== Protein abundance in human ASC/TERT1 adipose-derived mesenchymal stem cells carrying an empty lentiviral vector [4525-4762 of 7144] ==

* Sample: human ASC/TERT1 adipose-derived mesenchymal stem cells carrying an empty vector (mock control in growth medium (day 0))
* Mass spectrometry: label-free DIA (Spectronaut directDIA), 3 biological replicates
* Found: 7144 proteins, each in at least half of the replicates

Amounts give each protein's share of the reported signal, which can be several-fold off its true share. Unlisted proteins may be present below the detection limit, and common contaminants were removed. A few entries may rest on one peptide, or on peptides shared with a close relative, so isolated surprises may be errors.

* CDK14 Cyclin-dependent kinase 14	10 ppm
* TP53BP2 Apoptosis-stimulating of p53 protein 2	10 ppm
* TNS1 Tensin-1	10 ppm
* QTRT2 Queuine tRNA-ribosyltransferase accessory subunit 2	10 ppm
* ITSN2 Intersectin-2	10 ppm
* TSHZ3 Teashirt homolog 3	10 ppm, found in 2 of 3
* TANGO2 Transport and Golgi organization protein 2 homolog	10 ppm
* PALS1 Protein PALS1	10 ppm
* BCL9L B-cell CLL/lymphoma 9-like protein	10 ppm
* ACTN2 Alpha-actinin-2	10 ppm
* INTS13 Integrator complex subunit 13	10 ppm
* ELP2 Elongator complex protein 2	10 ppm
* TASOR Protein TASOR	10 ppm
* CAPN5 Calpain-5	10 ppm
* RNASEL 2-5A-dependent ribonuclease	10 ppm
* SELENBP1 Methanethiol oxidase	10 ppm
* AZI2 5-azacytidine-induced protein 2	10 ppm
* PAGE5 P antigen family member 5	10 ppm
* TMX4 Thioredoxin-related transmembrane protein 4	10 ppm
* LRRC57 Leucine-rich repeat-containing protein 57	10 ppm
* USP48 Ubiquitin carboxyl-terminal hydrolase 48	10 ppm
* DHX16 Pre-mRNA-splicing factor ATP-dependent RNA helicase DHX16	10 ppm
* PKD2 Polycystin-2	10 ppm
* MBLAC2 Acyl-coenzyme A thioesterase MBLAC2	10 ppm
* SAT2 Thialysine N-epsilon-acetyltransferase	10 ppm
* HAUS8 HAUS augmin-like complex subunit 8	10 ppm
* PDZD11 PDZ domain-containing protein 11	10 ppm
* TBC1D22A TBC1 domain family member 22A	10 ppm
* ARL6IP6 ADP-ribosylation factor-like protein 6-interacting protein 6	10 ppm
* IRF2BP1 Interferon regulatory factor 2-binding protein 1	10 ppm
* GPR108 Protein GPR108	10 ppm
* DCP1A mRNA-decapping enzyme 1A	10 ppm
* GTF3C4 General transcription factor 3C polypeptide 4	10 ppm
* PDE5A cGMP-specific 3',5'-cyclic phosphodiesterase	10 ppm
* DENND4C DENN domain-containing protein 4C	10 ppm
* STK38L Serine/threonine-protein kinase 38-like	10 ppm
* OSBPL10 Oxysterol-binding protein-related protein 10	10 ppm
* NAF1 H/ACA ribonucleoprotein complex non-core subunit NAF1	10 ppm
* CHPF2 Chondroitin sulfate glucuronyltransferase	10 ppm
* KNDC1 Kinase non-catalytic C-lobe domain-containing protein 1	10 ppm
* KRR1 KRR1 small subunit processome component homolog	10 ppm
* NOB1 RNA-binding protein NOB1	10 ppm
* OSBPL2 Oxysterol-binding protein-related protein 2	10 ppm
* ARHGEF6 Rho guanine nucleotide exchange factor 6	10 ppm
* TMC4 Voltage-gated chloride channel TMC4	10 ppm, found in 2 of 3
* LIX1L LIX1-like protein	10 ppm
* GGCX Vitamin K-dependent gamma-carboxylase	10 ppm
* ARL15 ADP-ribosylation factor-like protein 15	10 ppm
* RTN3 Reticulon-3	10 ppm
* ADAMTSL1 ADAMTS-like protein 1	10 ppm
* FAM133B/FAM133A Protein FAM133B	10 ppm
* EDEM3 ER degradation-enhancing alpha-mannosidase-like protein 3	10 ppm
* WWTR1 WW domain-containing transcription regulator protein 1	10 ppm
* UTP3 Something about silencing protein 10	10 ppm
* PREPL Prolyl endopeptidase-like	10 ppm
* RRM2 Ribonucleoside-diphosphate reductase subunit M2	10 ppm
* MED8 Mediator of RNA polymerase II transcription subunit 8	10 ppm
* ENO3 Beta-enolase	10 ppm
* PNISR Arginine/serine-rich protein PNISR	10 ppm
* EMP3 Epithelial membrane protein 3	10 ppm
* TRAF2 TNF receptor-associated factor 2	10 ppm
* KIF3A Kinesin-like protein KIF3A	10 ppm
* ZWILCH Protein zwilch homolog	9.9 ppm
* CCDC174 Coiled-coil domain-containing protein 174	9.9 ppm
* MAPKBP1 Mitogen-activated protein kinase-binding protein 1	9.9 ppm
* DPH6 Diphthine--ammonia ligase	9.9 ppm
* TRUB1 Pseudouridylate synthase TRUB1	9.9 ppm
* TRAF1 TNF receptor-associated factor 1	9.9 ppm
* NDE1 Nuclear distribution protein nudE homolog 1	9.9 ppm
* HELZ2 3'-5' exoribonuclease HELZ2	9.9 ppm
* SNRPGP15/SNRPG Putative small nuclear ribonucleoprotein G-like protein 15	9.9 ppm
* MSRB3 Methionine-R-sulfoxide reductase B3	9.9 ppm
* SLC2A6 Solute carrier family 2, facilitated glucose transporter member 6	9.9 ppm
* RBM5 RNA-binding protein 5	9.9 ppm
* HERC2 E3 ubiquitin-protein ligase HERC2	9.9 ppm
* MED9 Mediator of RNA polymerase II transcription subunit 9	9.9 ppm
* TNRC6B Trinucleotide repeat-containing gene 6B protein	9.9 ppm
* TNS2 Tensin-2	9.8 ppm
* SLC1A3 Excitatory amino acid transporter 1	9.8 ppm
* TMED8 Protein TMED8	9.8 ppm
* MOSPD2 Motile sperm domain-containing protein 2	9.8 ppm
* NKRF NF-kappa-B-repressing factor	9.8 ppm
* POLR1E DNA-directed RNA polymerase I subunit RPA49	9.8 ppm
* TMSB15A/TMSB15B Thymosin beta-15A	9.8 ppm
* UBAP1 Ubiquitin-associated protein 1	9.8 ppm
* MRM1 rRNA methyltransferase 1, mitochondrial	9.8 ppm
* RNF31 E3 ubiquitin-protein ligase RNF31	9.8 ppm
* PIP5K1A Phosphatidylinositol 4-phosphate 5-kinase type-1 alpha	9.8 ppm
* RUSF1 RUS family member 1	9.8 ppm
* NOL12 Nucleolar protein 12	9.8 ppm
* UNG Uracil-DNA glycosylase	9.8 ppm
* OTUD7B OTU domain-containing protein 7B	9.8 ppm
* MAGED1 Melanoma-associated antigen D1	9.7 ppm
* C1S Complement C1s subcomponent	9.7 ppm
* NTAN1 Protein N-terminal asparagine amidohydrolase	9.7 ppm
* MTHFR Methylenetetrahydrofolate reductase (NADPH)	9.7 ppm
* FBXL8 F-box/LRR-repeat protein 8	9.7 ppm
* ZMYM4 Zinc finger MYM-type protein 4	9.7 ppm
* HPS5 BLOC-2 complex member HPS5	9.7 ppm
* BORCS5 BLOC-1-related complex subunit 5	9.7 ppm
* TRDMT1 tRNA (cytosine(38)-C(5))-methyltransferase	9.7 ppm
* BIRC6 Dual E2 ubiquitin-conjugating enzyme/E3 ubiquitin-protein ligase BIRC6	9.7 ppm
* EARS2 Nondiscriminating glutamyl-tRNA synthetase EARS2, mitochondrial	9.7 ppm
* TRIQK Triple QxxK/R motif-containing protein	9.7 ppm
* IFT52 Intraflagellar transport protein 52 homolog	9.7 ppm, found in 2 of 3
* MGMT Methylated-DNA--protein-cysteine methyltransferase	9.7 ppm
* DENND2B DENN domain-containing protein 2B	9.6 ppm
* BTD Biotinidase	9.6 ppm
* APOBEC3G DNA dC->dU-editing enzyme APOBEC-3G	9.6 ppm
* FZD2 Frizzled-2	9.6 ppm
* PRXL2A Peroxiredoxin-like 2A	9.6 ppm, found in 2 of 3
* SBF2 Myotubularin-related protein 13	9.6 ppm
* FAM177A1 Protein FAM177A1	9.6 ppm
* MRRF Ribosome-recycling factor, mitochondrial	9.6 ppm
* CWC15 Spliceosome-associated protein CWC15 homolog	9.6 ppm
* CTSO Cathepsin O	9.6 ppm
* NCALD Neurocalcin-delta	9.6 ppm
* PQBP1 Polyglutamine-binding protein 1	9.6 ppm
* MTFR1 Mitochondrial fission regulator 1	9.6 ppm
* MTMR3 Phosphatidylinositol-3,5-bisphosphate 3-phosphatase MTMR3	9.6 ppm
* VKORC1 Vitamin K epoxide reductase complex subunit 1	9.6 ppm
* CEP170B Centrosomal protein of 170 kDa protein B	9.6 ppm
* MED18 Mediator of RNA polymerase II transcription subunit 18	9.6 ppm
* WDR74 WD repeat-containing protein 74	9.6 ppm
* CSNK1A1 Casein kinase I isoform alpha	9.6 ppm
* UNK RING finger protein unkempt homolog	9.6 ppm
* CHD3 Chromodomain-helicase-DNA-binding protein 3	9.6 ppm
* PARP12 Protein mono-ADP-ribosyltransferase PARP12	9.6 ppm
* TK2 Thymidine kinase 2, mitochondrial	9.6 ppm
* PLSCR1 Phospholipid scramblase 1	9.6 ppm
* SPECC1 Cytospin-B	9.6 ppm
* TMEM106B Transmembrane protein 106B	9.6 ppm
* NCOA7 Nuclear receptor coactivator 7	9.6 ppm
* SIL1 Nucleotide exchange factor SIL1	9.5 ppm
* C2CD5 C2 domain-containing protein 5	9.5 ppm
* TNFAIP8 Tumor necrosis factor alpha-induced protein 8	9.5 ppm
* FDX1 Adrenodoxin, mitochondrial	9.5 ppm
* LAMTOR5 Ragulator complex protein LAMTOR5	9.5 ppm
* SUDS3 Sin3 histone deacetylase corepressor complex component SDS3	9.5 ppm
* BTBD8 BTB/POZ domain-containing protein 8	9.5 ppm
* GGA2 ADP-ribosylation factor-binding protein GGA2	9.5 ppm
* JUND Transcription factor JunD	9.5 ppm
* PFKFB4 6-phosphofructo-2-kinase/fructose-2,6-bisphosphatase 4	9.5 ppm
* VPS41 Vacuolar protein sorting-associated protein 41 homolog	9.5 ppm
* ATPAF1 ATP synthase mitochondrial F1 complex assembly factor 1	9.5 ppm
* TANC1 Protein TANC1	9.5 ppm
* BTN2A1 Butyrophilin subfamily 2 member A1	9.5 ppm
* MPP7 MAGUK p55 subfamily member 7	9.5 ppm
* ABCC3 ATP-binding cassette sub-family C member 3	9.5 ppm
* ACVR1 Activin receptor type-1	9.5 ppm
* INTS11 Integrator complex subunit 11	9.5 ppm
* SRGAP2 SLIT-ROBO Rho GTPase-activating protein 2	9.5 ppm
* TSEN15 tRNA-splicing endonuclease subunit Sen15	9.5 ppm
* KHDC4 KH homology domain-containing protein 4	9.4 ppm
* RHOBTB3 Rho-related BTB domain-containing protein 3	9.4 ppm
* CIR1 Corepressor interacting with RBPJ 1	9.4 ppm
* NOL11 Nucleolar protein 11	9.4 ppm
* CDK17 Cyclin-dependent kinase 17	9.4 ppm
* RTN4IP1 NAD(P)H oxidoreductase RTN4IP1, mitochondrial	9.4 ppm
* PIK3R2 Phosphatidylinositol 3-kinase regulatory subunit beta	9.4 ppm
* PTCD1 Pentatricopeptide repeat-containing protein 1, mitochondrial	9.4 ppm
* BCKDK Branched-chain alpha-ketoacid dehydrogenase kinase	9.4 ppm
* CPEB4/CPEB2 Cytoplasmic polyadenylation element-binding protein 4	9.4 ppm
* COQ9 Ubiquinone biosynthesis protein COQ9, mitochondrial	9.4 ppm
* OS9 Protein OS-9	9.4 ppm
* POGZ Pogo transposable element with ZNF domain	9.4 ppm
* CCDC88A Girdin	9.4 ppm
* FAM120C Constitutive coactivator of PPAR-gamma-like protein 2	9.4 ppm
* LYRM7 Complex III assembly factor LYRM7	9.4 ppm
* PSME4 Proteasome activator complex subunit 4	9.4 ppm
* PIK3R1 Phosphatidylinositol 3-kinase regulatory subunit alpha	9.4 ppm
* CBLB E3 ubiquitin-protein ligase CBL-B	9.4 ppm
* FBXO30 F-box only protein 30	9.4 ppm
* ZFYVE26 Zinc finger FYVE domain-containing protein 26	9.4 ppm
* MRPS18A Large ribosomal subunit protein mL66	9.4 ppm
* SHARPIN Sharpin	9.4 ppm
* USE1 Vesicle transport protein USE1	9.4 ppm
* NUBP1 Cytosolic Fe-S cluster assembly factor NUBP1	9.4 ppm
* USP16 Ubiquitin carboxyl-terminal hydrolase 16	9.4 ppm
* UXS1 UDP-glucuronic acid decarboxylase 1	9.3 ppm
* FRMD4A FERM domain-containing protein 4A	9.3 ppm
* C1R Complement C1r subcomponent	9.3 ppm
* IFRD2 Interferon-related developmental regulator 2	9.3 ppm
* TWSG1 Twisted gastrulation protein homolog 1	9.3 ppm
* GALK2 N-acetylgalactosamine kinase	9.3 ppm
* RIPK2 Receptor-interacting serine/threonine-protein kinase 2	9.3 ppm
* SIRT5 NAD-dependent protein deacylase sirtuin-5, mitochondrial	9.3 ppm
* PLSCR3 Phospholipid scramblase 3	9.3 ppm
* TAF7 Transcription initiation factor TFIID subunit 7	9.3 ppm
* GOLGA1 Golgin subfamily A member 1	9.3 ppm
* NUDT1 Oxidized purine nucleoside triphosphate hydrolase	9.3 ppm
* ROR2 Tyrosine-protein kinase transmembrane receptor ROR2	9.3 ppm
* CFH Complement factor H	9.3 ppm
* FURIN Furin	9.3 ppm
* GLE1 mRNA export factor GLE1	9.3 ppm
* SLC30A5 Proton-coupled zinc antiporter SLC30A5	9.3 ppm, found in 2 of 3
* RND3 Rho-related GTP-binding protein RhoE	9.3 ppm
* POLR3H DNA-directed RNA polymerase III subunit RPC8	9.3 ppm
* CEP97 Centrosomal protein of 97 kDa	9.3 ppm
* DOCK6 Dedicator of cytokinesis protein 6	9.3 ppm
* VPS53 Vacuolar protein sorting-associated protein 53 homolog	9.3 ppm
* COMMD5 COMM domain-containing protein 5	9.2 ppm
* SYNE2 Nesprin-2	9.2 ppm
* GATB Glutamyl-tRNA(Gln) amidotransferase subunit B, mitochondrial	9.2 ppm
* STX16 Syntaxin-16	9.2 ppm
* SIM2 Single-minded homolog 2	9.2 ppm
* PSMB10 Proteasome subunit beta type-10	9.2 ppm
* RABIF Guanine nucleotide exchange factor MSS4	9.2 ppm
* PHF6 PHD finger protein 6	9.2 ppm
* SLC4A7 Sodium bicarbonate cotransporter 3	9.2 ppm
* MSH3 DNA mismatch repair protein Msh3	9.2 ppm
* SNX33 Sorting nexin-33	9.2 ppm
* TNRC6A Trinucleotide repeat-containing gene 6A protein	9.2 ppm
* BFSP2 Phakinin	9.2 ppm, found in 2 of 3
* RC3H1 Roquin-1	9.2 ppm
* GGA1 ADP-ribosylation factor-binding protein GGA1	9.2 ppm
* PRPSAP1 Phosphoribosyl pyrophosphate synthase-associated protein 1	9.2 ppm
* ANKRD28 Serine/threonine-protein phosphatase 6 regulatory ankyrin repeat subunit A	9.2 ppm
* UBAP2 Ubiquitin-associated protein 2	9.2 ppm
* POMGNT1 Protein O-linked-mannose beta-1,2-N-acetylglucosaminyltransferase 1	9.2 ppm
* EPG5 Ectopic P granules protein 5 homolog	9.2 ppm
* METTL3 N(6)-adenosine-methyltransferase catalytic subunit METTL3	9.2 ppm
* TMX2 Thioredoxin-related transmembrane protein 2	9.2 ppm
* KIF3B Kinesin-like protein KIF3B	9.2 ppm
* MROH1 Maestro heat-like repeat-containing protein family member 1	9.2 ppm
* PAIP2 Polyadenylate-binding protein-interacting protein 2	9.2 ppm
* EIF4E2 Eukaryotic translation initiation factor 4E type 2	9.2 ppm
* POLR3K DNA-directed RNA polymerase III subunit RPC10	9.2 ppm
* WIZ Protein Wiz	9.2 ppm
* LPCAT4 Lysophospholipid acyltransferase LPCAT4	9.2 ppm
* PYGO2 Pygopus homolog 2	9.1 ppm
* MAML2 Mastermind-like protein 2	9.1 ppm
* ZFYVE1 Zinc finger FYVE domain-containing protein 1	9.1 ppm
* COG2 Conserved oligomeric Golgi complex subunit 2	9.1 ppm
* MARCHF5 E3 ubiquitin-protein ligase MARCHF5	9.1 ppm
* DGUOK Deoxyguanosine kinase, mitochondrial	9.1 ppm
* CSMD2 CUB and sushi domain-containing protein 2	9.1 ppm
* HYCC1 Hyccin	9.1 ppm